**Homo sapiens TGM5, Protein-glutamine gamma-glutamyltransferase 5**

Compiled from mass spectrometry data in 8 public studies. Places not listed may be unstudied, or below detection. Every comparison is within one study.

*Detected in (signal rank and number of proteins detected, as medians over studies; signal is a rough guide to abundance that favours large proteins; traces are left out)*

- stratum corneum — #600 of 3500 (1 study)
- organotypic epidermis — #1900 of 6700 (1 study)
- skin — #1200 of 2700 (4 studies, 250 to 3500)
- skin organoid epidermis — #3900 of 7100 (1 study)
- melanoma — #4100 of 7300 (1 study)

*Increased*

- pan-cytokeratin-positive keratinocytes laser-microdissected from FFPE skin biopsies of people | toxic epidermal necrolysis vs healthy skin | 2-fold (n=5)
- skin tape strips from adults with moderate-to-severe atopic dermatitis, abrocitinib arm | abrocitinib 4 weeks vs before treatment, lesional skin | 2.2-fold (n=11)